Equus caballus PEPD – Peptidase D [A0A9L0RR29]

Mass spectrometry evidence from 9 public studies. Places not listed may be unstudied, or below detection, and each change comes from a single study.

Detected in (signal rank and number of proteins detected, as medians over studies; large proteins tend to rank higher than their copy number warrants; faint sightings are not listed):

- common digital extensor tendon [no. 360 of 3800 (1 study)]
- superficial digital flexor tendon [no. 490 of 4600 (1 study)]
- deep digital flexor tendon [no. 490 of 3900 (1 study)]
- articular cartilage [no. 440 of 3000 (1 study)]
- right atrium [no. 590 of 3900 (2 studies, 420 to 760)]
- left atrium [no. 640 of 3100 (3 studies, 500 to 830)]
- dental pulp [no. 350 of 880 (1 study)]
- endometrium [no. 580 of 2000 (1 study)]
- right ventricle [no. 870 of 4600 (1 study)]
- left ventricle [no. 810 of 3600 (2 studies, 570 to 1100)]
- myofibroblasts [no. 850 of 3200 (1 study)]

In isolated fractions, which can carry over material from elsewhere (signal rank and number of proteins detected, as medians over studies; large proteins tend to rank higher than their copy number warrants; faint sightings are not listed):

- blood plasma, depleted of abundant proteins [no. 220 of 930 (1 study)]